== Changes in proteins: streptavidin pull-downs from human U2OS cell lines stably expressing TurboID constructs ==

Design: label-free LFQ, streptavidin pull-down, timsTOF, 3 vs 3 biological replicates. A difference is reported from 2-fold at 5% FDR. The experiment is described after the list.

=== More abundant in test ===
MED12: 9.4-fold; HIRA: 8.9-fold; RSBN1L: 6.6-fold; NFRKB: 5.8-fold; NUP214: 5-fold; MED1: 3.9-fold; PPIL4: 3.4-fold; AHDC1: 3-fold; CREBBP: 2.9-fold; CEP85: 2.9-fold; EP400: 2.8-fold; CACUL1: 2.6-fold; UBN2: 2.3-fold; QSER1: 2.3-fold; ZNF609: 2.2-fold.

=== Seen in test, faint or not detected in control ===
CABIN1: 3/3 replicates; BCL9: 3/3 replicates.

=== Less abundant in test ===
SIMC1: 75-fold; ZNF280B: 31-fold; TRIM33: 11-fold; PIAS1: 11-fold; SUMO3/SUMO4: 9.6-fold; SUMO2: 6.2-fold; PIAS2: 5.7-fold; DAXX: 5.4-fold; SENP6: 4.7-fold; SP100: 4.7-fold; EXOSC9: 3.7-fold; ZZZ3: 3.6-fold; KLF10: 3.4-fold; SLX4IP: 2.4-fold; SUMO1: 2.2-fold; WDR70: 2.1-fold.

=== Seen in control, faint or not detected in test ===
RAD54L2: 3/3 replicates; TRIM24: 3/3 replicates; RBM22: 3/3 replicates; ZMYM5: 3/3 replicates; ZNF280A: 3/3 replicates; CCZ1/CCZ1B: 3/3 replicates; ATF7IP: 3/3 replicates.

What differed: PML 3MAS SUMO-site mutant vs PML wild type, both as TurboID fusions. PML nuclear bodies are thought to be organized by PML's own SUMO modification, which recruits proteins carrying SUMO-interacting motifs. U2OS cells stably expressed TurboID fused either to wild-type PML isoform IVa or to the 3MAS mutant, which lacks the main SUMO acceptor lysines, and were labelled with biotin for 2 h. Streptavidin pull-downs from the mutant were compared with those from the wild type.

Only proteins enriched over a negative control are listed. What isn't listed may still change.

Proteins lower with the mutant bait are dominated by the SUMO system and by SUMO-binding proteins: SUMO paralogs, PIAS1 and PIAS2, SENP6, SIMC1, DAXX, SP100 and the TRIM24/TRIM33 ligases. Proteins higher with the mutant include Mediator subunits (MED1, MED12) and the HIRA chaperone complex (HIRA, UBN2, CABIN1), suggesting these are recruited to PML independently of its SUMOylation sites.